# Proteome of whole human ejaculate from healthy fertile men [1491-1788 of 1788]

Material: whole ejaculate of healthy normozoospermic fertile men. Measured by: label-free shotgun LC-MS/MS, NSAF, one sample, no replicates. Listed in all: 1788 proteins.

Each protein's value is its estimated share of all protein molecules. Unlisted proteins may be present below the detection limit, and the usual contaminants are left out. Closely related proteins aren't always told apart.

| rank | symbol | protein | share (ppm) |
| --- | --- | --- | --- |
| 1491 | PPEF1 | Serine/threonine-protein phosphatase with EF-hands 1 | 31 |
| 1492 | ATP6V1H | V-type proton ATPase subunit H (G3V126_HUMAN) | 31 |
| 1493 | CD2AP | CD2-associated protein | 31 |
| 1494 | PXYLP1 | 2-phosphoxylose phosphatase 1 (B7Z3R9_HUMAN) | 31 |
| 1495 | PFKFB2 | 6-phosphofructo-2-kinase/fructose-2,6-bisphosphatase 2 | 31 |
| 1496 | FLT3 | Receptor-type tyrosine-protein kinase FLT3 | 31 |
| 1497 | IGBP1 | Immunoglobulin-binding protein 1 | 30 |
| 1498 | PPP4R1 | Serine/threonine-protein phosphatase 4 regulatory subunit 1 | 30 |
| 1499 | DLST | Dihydrolipoyllysine-residue succinyltransferase component of 2-oxoglutarate dehydrogenase complex, mitochondrial | 30 |
| 1500 | DCTN4 | Dynactin subunit 4 | 30 |
| 1501 | MOGS | Mannosyl-oligosaccharide glucosidase (Fragment) (A0A3B3IRK6_HUMAN) | 30 |
| 1502 | BPNT2 | Golgi-resident adenosine 3',5'-bisphosphate 3'-phosphatase (Fragment) (H0YB38_HUMAN) | 30 |
| 1503 | SERPINA6 | Corticosteroid-binding globulin | 30 |
| 1504 | KIT | Mast/stem cell growth factor receptor Kit | 29 |
| 1505 | IQGAP2 | Ras GTPase-activating-like protein IQGAP2 (F5H7S7_HUMAN) | 29 |
| 1506 | TTC39A | Tetratricopeptide repeat protein 39A (Fragment) (E9PAZ4_HUMAN) | 29 |
| 1507 | PSME4 | Proteasome activator complex subunit 4 | 29 |
| 1508 | AIDA | Axin interactor, dorsalization-associated protein | 29 |
| 1509 | CHRDL1 | Chordin-like protein 1 (A0A452Q6Z9_HUMAN) | 28 |
| 1510 | ATP1A3 | Sodium/potassium-transporting ATPase subunit alpha-3 (A0A0A0MT26_HUMAN) | 28 |
| 1511 | DCTN1 | Dynactin subunit 1 (A0A7P0Z4C3_HUMAN) | 28 |
| 1512 | FIGNL1 | Fidgetin-like protein 1 | 28 |
| 1513 | PRKD1 | Serine/threonine-protein kinase (F8WBA3_HUMAN) | 27 |
| 1514 | PRKAA1 | 5'-AMP-activated protein kinase catalytic subunit alpha-1 | 27 |
| 1515 | EFHD1 | EF-hand domain-containing protein D1 (Fragment) (H7C0I0_HUMAN) | 27 |
| 1516 | SH3GLB2 | Endophilin-B2 (B7ZC38_HUMAN) | 27 |
| 1517 | IPO7 | Importin-7 | 27 |
| 1518 | SHTN1 | Shootin-1 | 27 |
| 1519 | ST14 | Suppressor of tumorigenicity 14 protein | 27 |
| 1520 | RAB30 | Ras-related protein Rab-30 (Fragment) (H0YDK7_HUMAN) | 27 |
| 1521 | SERPINA2 | Alpha-1-antitrypsin-related protein | 26 |
| 1522 | VPS26B | Vacuolar protein sorting-associated protein 26B | 26 |
| 1523 | ABI1 | Abl interactor 1 (A0A0A0MRT6_HUMAN) | 26 |
| 1524 | NDUFS5 | NADH dehydrogenase [ubiquinone] iron-sulfur protein 5 | 26 |
| 1525 | APPL1 | DCC-interacting protein 13-alpha | 26 |
| 1526 | TMEM11 | Transmembrane protein 11, mitochondrial | 25 |
| 1527 | PDGFRA | Platelet-derived growth factor receptor alpha | 25 |
| 1528 | A0A024RCR6 | BCL2-associated athanogene 6 (A0A024RCR6_HUMAN) | 25 |
| 1529 | A0A494BZV3 | Arrestin domain-containing protein 5 (A0A494BZV3_HUMAN) | 25 |
| 1530 | BCAN | Brevican core protein | 25 |
| 1531 | SPAG11B | Sperm-associated antigen 11B (A0A0G2JNB2_HUMAN) | 25 |
| 1532 | THTPA | Thiamine-triphosphatase | 25 |
| 1533 | BPIFB2 | BPI fold-containing family B member 2 | 25 |
| 1534 | TOR3A | Torsin-3A | 25 |
| 1535 | MBTPS1 | Membrane-bound transcription factor site-1 protease | 25 |
| 1536 | ECHDC1 | Ethylmalonyl-CoA decarboxylase | 25 |
| 1537 | KLC1 | Kinesin light chain (F8W6L3_HUMAN) | 25 |
| 1538 | SPATA31F1 | Protein SPATA31F1 | 24 |
| 1539 | IGF2R | Cation-independent mannose-6-phosphate receptor | 24 |
| 1540 | AP2M1 | AP-2 complex subunit mu (A0A087WY71_HUMAN) | 24 |
| 1541 | TMED1 | Transmembrane emp24 domain-containing protein 1 | 24 |
| 1542 | EIF2AK2 | Interferon-induced, double-stranded RNA-activated protein kinase (A0A7P0TAL9_HUMAN) | 24 |
| 1543 | RABGGTA | Geranylgeranyl transferase type-2 subunit alpha (H0YLH3_HUMAN) | 24 |
| 1544 | HS6ST1 | Heparan-sulfate 6-O-sulfotransferase 1 | 24 |
| 1545 | GSTA5 | Glutathione S-transferase A5 | 24 |
| 1546 | RAB37 | Ras-related protein Rab-37 (A8MZI4_HUMAN) | 24 |
| 1547 | AP2A1 | AP-2 complex subunit alpha-1 | 23 |
| 1548 | PRMT1 | Protein arginine N-methyltransferase 1 (E9PKG1_HUMAN) | 23 |
| 1549 | ISCA2 | Iron-sulfur cluster assembly 2 homolog, mitochondrial (J3QSS7_HUMAN) | 23 |
| 1550 | SEMA3D | Semaphorin-3D | 23 |
| 1551 | RAD23A | UV excision repair protein RAD23 homolog A (A0A494C0B4_HUMAN) | 23 |
| 1552 | UROD | Uroporphyrinogen decarboxylase (A0A1B0GVZ4_HUMAN) | 23 |
| 1553 | AGL | Glycogen debranching enzyme | 23 |
| 1554 | FLT4 | Vascular endothelial growth factor receptor 3 (E9PD35_HUMAN) | 23 |
| 1555 | UGGT1 | UDP-glucose:glycoprotein glucosyltransferase 1 | 23 |
| 1556 | SDR39U1 | Epimerase family protein SDR39U1 (F6RWC2_HUMAN) | 23 |
| 1557 | PREP | Prolyl endopeptidase | 22 |
| 1558 | PRSS23 | Serine protease 23 | 22 |
| 1559 | PTGES | Prostaglandin E synthase | 22 |
| 1560 | COX20 | Cytochrome c oxidase assembly protein COX20, mitochondrial | 22 |
| 1561 | POFUT2 | GDP-fucose protein O-fucosyltransferase 2 | 22 |
| 1562 | NACA | Nascent polypeptide-associated complex subunit alpha, muscle-specific form | 22 |
| 1563 | MTUS1 | Microtubule-associated tumor suppressor 1 | 22 |
| 1564 | IDH2 | isocitrate dehydrogenase (NADP(+)) | 22 |
| 1565 | DPEP2 | Dipeptidase 2 | 22 |
| 1566 | ENOSF1 | L-fuconate dehydratase (A0A3F2YNX7_HUMAN) | 22 |
| 1567 | RAB9B | Ras-related protein Rab-9B | 22 |
| 1568 | UBN1 | Ubinuclein-1 | 22 |
| 1569 | KRT20 | Keratin, type I cytoskeletal 20 | 21 |
| 1570 | SNX3 | Sorting nexin-3 | 21 |
| 1571 | CDRT15 | CMT1A duplicated region transcript 15 protein (F2Z3C1_HUMAN) | 21 |
| 1572 | SMCP | Sperm mitochondrial-associated cysteine-rich protein | 21 |
| 1573 | UBA6 | Ubiquitin-like modifier-activating enzyme 6 | 21 |
| 1574 | SEC13 | Protein SEC13 homolog | 21 |
| 1575 | DDI2 | Protein DDI1 homolog 2 | 21 |
| 1576 | HK2 | Hexokinase (E9PB90_HUMAN) | 21 |
| 1577 | FAIM | Fas apoptotic inhibitory molecule 1 (Fragment) (C9JDZ2_HUMAN) | 21 |
| 1578 | PPP1R13B | Apoptosis-stimulating of p53 protein 1 (Fragment) (A0A3B3ISJ2_HUMAN) | 20 |
| 1579 | SCARB2 | Lysosome membrane protein 2 (A0A1W2PPX5_HUMAN) | 20 |
| 1580 | NAA50 | N-alpha-acetyltransferase 50 (C9J5D1_HUMAN) | 20 |
| 1581 | PRSS12 | Neurotrypsin | 20 |
| 1582 | TRAPPC4 | Trafficking protein particle complex subunit (E9PKS9_HUMAN) | 20 |
| 1583 | PALS1 | Protein PALS1 | 20 |
| 1584 | THSD4 | Thrombospondin type-1 domain-containing protein 4 | 20 |
| 1585 | TP53TG5 | TP53-target gene 5 protein | 20 |
| 1586 | Q8IWY7 | Tau-tubulin kinase (Q8IWY7_HUMAN) | 20 |
| 1587 | GFAP | Glial fibrillary acidic protein (A0A1W2PR46_HUMAN) | 20 |
| 1588 | HIBADH | 3-hydroxyisobutyrate dehydrogenase, mitochondrial | 19 |
| 1589 | OPRPN | Opiorphin prepropeptide | 19 |
| 1590 | DSG2 | Desmoglein-2 | 19 |
| 1591 | NUP98 | Nuclear pore complex protein Nup98-Nup96 (A0A3B3ITD8_HUMAN) | 19 |
| 1592 | FLT1 | Vascular endothelial growth factor receptor 1 | 19 |
| 1593 | TMEM63A | Mechanosensitive cation channel TMEM63A | 19 |
| 1594 | PCYOX1 | Prenylcysteine oxidase 1 | 19 |
| 1595 | GNAT1 | Guanine nucleotide-binding protein G(t) subunit alpha-1 | 18 |
| 1596 | DUT | Deoxyuridine 5'-triphosphate nucleotidohydrolase (A0A0C4DGL3_HUMAN) | 18 |
| 1597 | HYI | Putative hydroxypyruvate isomerase (A0A0A0MTR5_HUMAN) | 18 |
| 1598 | MYOF | Myoferlin | 18 |
| 1599 | SPMIP9 | Protein SPMIP9 | 18 |
| 1600 | HS1BP3 | HCLS1-binding protein 3 (B5MC96_HUMAN) | 18 |
| 1601 | PIN1 | Peptidyl-prolyl cis-trans isomerase (K7EMU7_HUMAN) | 18 |
| 1602 | TLN1 | Talin-1 | 18 |
| 1603 | NCOA7 | Nuclear receptor coactivator 7 | 18 |
| 1604 | TRAPPC2 | Trafficking protein particle complex subunit 2 | 18 |
| 1605 | ERO1A | ERO1-like protein alpha | 17 |
| 1606 | CPNE8 | Copine-8 (E7ENV7_HUMAN) | 17 |
| 1607 | PEX1 | Peroxin-1 (A0A0C4DG33_HUMAN) | 17 |
| 1608 | IGSF21 | Immunoglobulin superfamily member 21 | 17 |
| 1609 | AASDHPPT | 4'-phosphopantetheinyl transferase (Fragment) (E9PLW6_HUMAN) | 17 |
| 1610 | SPATC1 | Speriolin | 17 |
| 1611 | ATP8A1 | Phospholipid-transporting ATPase IA | 17 |
| 1612 | SLC30A4 | Probable proton-coupled zinc antiporter SLC30A4 | 17 |
| 1613 | HKDC1 | Hexokinase HKDC1 | 17 |
| 1614 | GYS1 | Glycogen [starch] synthase, muscle | 17 |
| 1615 | RANBP17 | Ran-binding protein 17 | 17 |
| 1616 | LTBP3 | Latent-transforming growth factor beta-binding protein 3 (Fragment) (E9PKW1_HUMAN) | 17 |
| 1617 | PKLR | Pyruvate kinase PKLR | 17 |
| 1618 | ATG7 | Ubiquitin-like modifier-activating enzyme ATG7 (Fragment) (C9J415_HUMAN) | 16 |
| 1619 | GNAT2 | Guanine nucleotide-binding protein G(t) subunit alpha-2 | 16 |
| 1620 | GNAT3 | Guanine nucleotide-binding protein G(t) subunit alpha-3 | 16 |
| 1621 | SUN5 | SUN domain-containing protein 5 (A9Z1W8_HUMAN) | 16 |
| 1622 | AK9 | Adenylate kinase 9 | 16 |
| 1623 | MST1 | Hepatocyte growth factor-like protein (G3XAK1_HUMAN) | 16 |
| 1624 | CPNE7 | Copine-7 | 16 |
| 1625 | Q5TAE8 | ERO1-like protein beta (Fragment) (Q5TAE8_HUMAN) | 15 |
| 1626 | DDB1 | DNA damage-binding protein 1 (A0A7P0T870_HUMAN) | 15 |
| 1627 | MYH10 | Myosin-10 | 15 |
| 1628 | SURF4 | Surfeit locus protein 4 | 15 |
| 1629 | SPATA31D4 | Spermatogenesis-associated protein 31D4 | 15 |
| 1630 | CNPY2 | Protein canopy homolog 2 (Fragment) (F8VXJ7_HUMAN) | 15 |
| 1631 | PPP3R2 | Calcineurin subunit B type 2 | 15 |
| 1632 | RAB12 | Ras-related protein Rab-12 (A0A3B3ITT1_HUMAN) | 15 |
| 1633 | TTBK1 | Tau-tubulin kinase 1 | 15 |
| 1634 | OPLAH | 5-oxoprolinase | 15 |
| 1635 | EPS15 | Epidermal growth factor receptor substrate 15 (B1AUU8_HUMAN) | 15 |
| 1636 | MMAB | Corrinoid adenosyltransferase (F5H4Z7_HUMAN) | 15 |
| 1637 | RABGGTB | Geranylgeranyl transferase type-2 subunit beta | 14 |
| 1638 | SPEM3 | Uncharacterized protein SPEM3 | 14 |
| 1639 | MPG | 3-methyladenine DNA glycosidase (Fragment) (A2IDA3_HUMAN) | 14 |
| 1640 | GNA12 | Guanine nucleotide-binding protein subunit alpha-12 | 14 |
| 1641 | CNN2 | Calponin (Fragment) (A0A087X271_HUMAN) | 14 |
| 1642 | TPD52L2 | Tumor protein D54 (A0A087WYR3_HUMAN) | 14 |
| 1643 | GNA13 | Guanine nucleotide-binding protein subunit alpha-13 | 14 |
| 1644 | TRIML1 | Probable E3 ubiquitin-protein ligase TRIML1 | 14 |
| 1645 | ADAMTS15 | A disintegrin and metalloproteinase with thrombospondin motifs 15 | 14 |
| 1646 | PHKG2 | Phosphorylase kinase (J3KNN3_HUMAN) | 14 |
| 1647 | E9PR62 | AP-2 complex subunit alpha-2 (E9PR62_HUMAN) | 14 |
| 1648 | APOBEC3C | DNA dC->dU-editing enzyme APOBEC-3C | 13 |
| 1649 | NRP1 | Neuropilin (E9PEP6_HUMAN) | 13 |
| 1650 | LYPD6B | Ly6/PLAUR domain-containing protein 6B (H7BXI7_HUMAN) | 13 |
| 1651 | PLCH1 | Phosphoinositide phospholipase C (A0A2U3TZV8_HUMAN) | 13 |
| 1652 | OVCA2 | Esterase OVCA2 | 13 |
| 1653 | SPARCL1 | SPARC-like protein 1 | 13 |
| 1654 | GNB3 | Guanine nucleotide-binding protein G(I)/G(S)/G(T) subunit beta-3 (Fragment) (F5H0S8_HUMAN) | 13 |
| 1655 | EIF2B5 | eIF-2B GDP-GTP exchange factor subunit epsilon (A0A3B3IUB1_HUMAN) | 13 |
| 1656 | HMGCS1 | Hydroxymethylglutaryl-CoA synthase, cytoplasmic | 13 |
| 1657 | MYO1B | Unconventional myosin-Ib (E9PDF6_HUMAN) | 13 |
| 1658 | A0A087WXX9 | 5'-AMP-activated protein kinase catalytic subunit alpha-2 (A0A087WXX9_HUMAN) | 12 |
| 1659 | ALDH3A2 | Aldehyde dehydrogenase family 3 member A2 (Fragment) (A0A5F9ZGX4_HUMAN) | 12 |
| 1660 | IL20RA | Interleukin 20 receptor, alpha, isoform CRA_b (Q96SH7_HUMAN) | 12 |
| 1661 | MYH2 | Myosin-2 | 12 |
| 1662 | NUP205 | Nuclear pore complex protein Nup205 | 12 |
| 1663 | MAN2B1 | Lysosomal alpha-mannosidase | 12 |
| 1664 | IZUMO3 | Izumo sperm-egg fusion protein 3 (S4R3E6_HUMAN) | 12 |
| 1665 | SLC15A2 | Solute carrier family 15 member 2 | 11 |
| 1666 | TARS3 | Threonine--tRNA ligase 2, cytoplasmic | 11 |
| 1667 | MTHFS | 5-formyltetrahydrofolate cyclo-ligase (A0A0U1RQM3_HUMAN) | 11 |
| 1668 | MYO5C | Unconventional myosin-Vc | 11 |
| 1669 | COMP | Cartilage oligomeric matrix protein (G3XAP6_HUMAN) | 11 |
| 1670 | GUK1 | Guanylate kinase (B1ANG9_HUMAN) | 11 |
| 1671 | E7EWC2 | Ras GTPase-activating-like protein IQGAP2 (Fragment) (E7EWC2_HUMAN) | 11 |
| 1672 | DNM1L | Dynamin-1-like protein | 10 |
| 1673 | EFHC2 | EF-hand domain-containing family member C2 | 10 |
| 1674 | LRBA | Lipopolysaccharide-responsive and beige-like anchor protein (A0A494C0R9_HUMAN) | 10 |
| 1675 | DNM1 | Dynamin GTPase (A0A0D9SFB1_HUMAN) | 10 |
| 1676 | ALDH1B1 | Aldehyde dehydrogenase X, mitochondrial | 10 |
| 1677 | FBXO6 | F-box only protein 6 | 10 |
| 1678 | CYLC1 | Cylicin-1 | 10 |
| 1679 | GOLPH3 | Golgi phosphoprotein 3 | 10 |
| 1680 | FLII | Protein flightless-1 homolog | 9.8 |
| 1681 | SPATA4 | Spermatogenesis-associated protein 4 | 9.7 |
| 1682 | AIMP1 | Aminoacyl tRNA synthase complex-interacting multifunctional protein 1 | 9.6 |
| 1683 | SRPRB | Signal recognition particle receptor subunit beta | 9.5 |
| 1684 | AMDHD2 | N-acetylglucosamine-6-phosphate deacetylase (A0A3B3IU33_HUMAN) | 9.3 |
| 1685 | ARFGEF2 | Brefeldin A-inhibited guanine nucleotide-exchange protein 2 (A0A7P0T7Z2_HUMAN) | 9.3 |
| 1686 | SEPTIN12 | Septin-12 | 9.2 |
| 1687 | HACD3 | Very-long-chain (3R)-3-hydroxyacyl-CoA dehydratase 3 | 9.2 |
| 1688 | AFMID | Kynurenine formamidase | 9.1 |
| 1689 | LRP2BP | LRP2 binding protein, isoform CRA_a (G5E9Z9_HUMAN) | 8.9 |
| 1690 | F8 | Coagulation factor VIII | 8.9 |
| 1691 | TNPO2 | Transportin-2 (A0A075B780_HUMAN) | 8.9 |
| 1692 | SCN10A | Sodium channel protein (A0A2R8Y6J6_HUMAN) | 8.7 |
| 1693 | KCMF1 | E3 ubiquitin-protein ligase KCMF1 | 8.7 |
| 1694 | HTRA3 | Serine protease HTRA3 | 8.6 |
| 1695 | ATP1A2 | Sodium/potassium-transporting ATPase subunit alpha (Fragment) (H0Y7C1_HUMAN) | 8.5 |
| 1696 | MINDY3 | Ubiquitin carboxyl-terminal hydrolase MINDY-3 | 8.5 |
| 1697 | UBAC1 | Ubiquitin-associated domain-containing protein 1 | 8.4 |
| 1698 | SYT5 | Synaptotagmin-5 | 8.3 |
| 1699 | EXOC4 | Exocyst complex component 4 | 8.2 |
| 1700 | PGGT1B | Geranylgeranyl transferase type-1 subunit beta | 8.2 |
| 1701 | CHAD | Chondroadherin | 8.1 |
| 1702 | SLC25A35 | Solute carrier family 25 member 35 | 8.1 |
| 1703 | DPYSL2 | Dihydropyrimidinase-related protein 2 (A0A1C7CYX9_HUMAN) | 8 |
| 1704 | A0A0A0MSR2 | Alpha-adducin (A0A0A0MSR2_HUMAN) | 7.9 |
| 1705 | MACROD1 | ADP-ribose glycohydrolase MACROD1 (A0A6Q8PH91_HUMAN) | 7.8 |
| 1706 | NID2 | Nidogen-2 | 7.8 |
| 1707 | MYO5A | Unconventional myosin-Va (F8WE88_HUMAN) | 7.8 |
| 1708 | GAK | Cyclin-G-associated kinase | 7.8 |
| 1709 | GSDMD | Gasdermin domain containing 1, isoform CRA_d (G3V1A6_HUMAN) | 7.7 |
| 1710 | SPATA31D1 | Spermatogenesis-associated protein 31D1 | 7.7 |
| 1711 | HOMER2 | Homer protein homolog 2 | 7.6 |
| 1712 | ALDH16A1 | Aldehyde dehydrogenase family 16 member A1 (F5H4B6_HUMAN) | 7.5 |
| 1713 | STAM2 | Signal transducing adapter molecule 2 | 7.5 |
| 1714 | A0A087WYS0 | MICOS complex subunit MIC60 (A0A087WYS0_HUMAN) | 7.5 |
| 1715 | LFNG | Beta-1,3-N-acetylglucosaminyltransferase lunatic fringe | 7.4 |
| 1716 | CTH | Cystathionine gamma-lyase | 7.3 |
| 1717 | MMEL1 | Membrane metallo-endopeptidase-like 1 | 7.2 |
| 1718 | VCL | Vinculin | 7.2 |
| 1719 | DDI1 | Protein DDI1 homolog 1 | 7 |
| 1720 | ATP1A1 | Sodium/potassium-transporting ATPase subunit alpha-1 | 6.9 |
| 1721 | RASEF | Ras and EF-hand domain-containing protein | 6.9 |
| 1722 | E7ERA5 | Myosin-10 (Fragment) (E7ERA5_HUMAN) | 6.9 |
| 1723 | NUP54 | Nucleoporin p54 | 6.8 |
| 1724 | TESK2 | Dual specificity testis-specific protein kinase 2 | 6.6 |
| 1725 | CMAS | N-acylneuraminate cytidylyltransferase | 6.6 |
| 1726 | HMGCS2 | Hydroxymethylglutaryl-CoA synthase, mitochondrial | 6.6 |
| 1727 | DNM3 | Dynamin-3 | 6.5 |
| 1728 | MGAM2 | Probable maltase-glucoamylase 2 | 6.5 |
| 1729 | KDM5D | [Histone H3]-trimethyl-L-lysine(4) demethylase (Fragment) (E9PFH2_HUMAN) | 6.4 |
| 1730 | MYH11 | Myosin-11 | 6.4 |
| 1731 | FLNC | Filamin-C | 6.4 |
| 1732 | SYN2 | Synapsin-2 | 6.4 |
| 1733 | DOP1A | Protein dopey-1 (Q5TA12_HUMAN) | 6.3 |
| 1734 | RANBP2 | E3 SUMO-protein ligase RanBP2 | 6.2 |
| 1735 | DYNC1I2 | Cytoplasmic dynein 1 intermediate chain 2 | 6.2 |
| 1736 | RAB44 | Ras-related protein Rab-44 | 6.1 |
| 1737 | NBEA | Neurobeachin (Q5T321_HUMAN) | 6 |
| 1738 | AP3M1 | AP-3 complex subunit mu-1 | 5.9 |
| 1739 | CACNA2D2 | Voltage-dependent calcium channel subunit alpha-2/delta-2 (C9JE82_HUMAN) | 5.9 |
| 1740 | ANGPT1 | Angiopoietin-1 | 5.9 |
| 1741 | PPP2R5A | Serine/threonine-protein phosphatase 2A 56 kDa regulatory subunit alpha isoform | 5.8 |
| 1742 | LPA | Apolipoprotein(a) | 5.8 |
| 1743 | LCK | Tyrosine-protein kinase Lck | 5.7 |
| 1744 | UEVLD | Ubiquitin-conjugating enzyme E2 variant 3 | 5.7 |
| 1745 | IQGAP3 | Ras GTPase-activating-like protein IQGAP3 | 5.4 |
| 1746 | EFCAB6 | EF-hand calcium-binding domain-containing protein 6 | 5.3 |
| 1747 | GALNT18 | Polypeptide N-acetylgalactosaminyltransferase 18 | 5.3 |
| 1748 | FLOT2 | Flotillin (E7EMK3_HUMAN) | 5.3 |
| 1749 | COL12A1 | Collagen alpha-1(XII) chain (D6RGG3_HUMAN) | 5.2 |
| 1750 | AACS | Acetoacetyl-CoA synthetase | 5.2 |
| 1751 | ANKRD13A | Ankyrin repeat domain-containing protein 13A | 5.2 |
| 1752 | NME8 | Thioredoxin domain-containing protein 3 | 5.1 |
| 1753 | PZP | Pregnancy zone protein | 5.1 |
| 1754 | ATP2B4 | Plasma membrane calcium-transporting ATPase 4 | 5.1 |
| 1755 | SYN1 | Synapsin-1 | 4.9 |
| 1756 | GNE | Bifunctional UDP-N-acetylglucosamine 2-epimerase/N-acetylmannosamine kinase (A0A7I2SU25_HUMAN) | 4.9 |
| 1757 | SV2A | Synaptic vesicle glycoprotein 2A | 4.8 |
| 1758 | PPP2R5D | Serine/threonine-protein phosphatase 2A 56 kDa regulatory subunit (E9PFR3_HUMAN) | 4.7 |
| 1759 | NDUFS1 | NADH-ubiquinone oxidoreductase 75 kDa subunit, mitochondrial (B4DJ81_HUMAN) | 4.6 |
| 1760 | PGLYRP2 | N-acetylmuramoyl-L-alanine amidase | 4.6 |
| 1761 | COLEC12 | Collectin-12 | 4.4 |
| 1762 | EIF3B | Eukaryotic translation initiation factor 3 subunit B | 4.3 |
| 1763 | LRRFIP1 | Leucine-rich repeat flightless-interacting protein 1 | 4.2 |
| 1764 | MST1L | Putative macrophage stimulating 1-like protein | 4.1 |
| 1765 | VWA2 | von Willebrand factor A domain-containing protein 2 | 4 |
| 1766 | RHPN2 | Rhophilin-2 | 3.9 |
| 1767 | PROM1 | Prominin-1 | 3.7 |
| 1768 | CELSR2 | Cadherin EGF LAG seven-pass G-type receptor 2 | 3.7 |
| 1769 | UFL1 | E3 UFM1-protein ligase 1 | 3.7 |
| 1770 | DNAH17 | Dynein axonemal heavy chain 17 | 3.7 |
| 1771 | UNC13B | Protein unc-13 homolog B (A0A1B0GUS7_HUMAN) | 3.6 |
| 1772 | ADAM32 | Disintegrin and metalloproteinase domain-containing protein 32 | 3.5 |
| 1773 | XYLT1 | Xylosyltransferase 1 | 3.3 |
| 1774 | RASA1 | Ras GTPase-activating protein 1 (E9PGC0_HUMAN) | 3.3 |
| 1775 | NCAM2 | Neural cell adhesion molecule 2 (H9KV31_HUMAN) | 3.2 |
| 1776 | HUWE1 | E3 ubiquitin-protein ligase HUWE1 | 3.2 |
| 1777 | ATP1A4 | Sodium/potassium-transporting ATPase subunit alpha-4 | 3.1 |
| 1778 | RAB11FIP5 | Rab11 family-interacting protein 5 (A0A1B0GTL5_HUMAN) | 3 |
| 1779 | UPF1 | Regulator of nonsense transcripts 1 | 2.9 |
| 1780 | LAMA3 | Laminin subunit alpha-3 (A0A0A0MSA0_HUMAN) | 2.8 |
| 1781 | NEFH | Neurofilament heavy polypeptide | 2.7 |
| 1782 | UBR4 | E3 ubiquitin-protein ligase UBR4 | 2.7 |
| 1783 | MYO1A | Unconventional myosin-Ia | 2.5 |
| 1784 | SI | Sucrase-isomaltase, intestinal | 1.8 |
| 1785 | HSPG2 | Basement membrane-specific heparan sulfate proteoglycan core protein | 1.8 |
| 1786 | MYH7 | Myosin-7 | 1.5 |
| 1787 | CMYA5 | Cardiomyopathy-associated protein 5 | 0.74 |
| 1788 | DNAH9 | Dynein axonemal heavy chain 9 | 0.63 |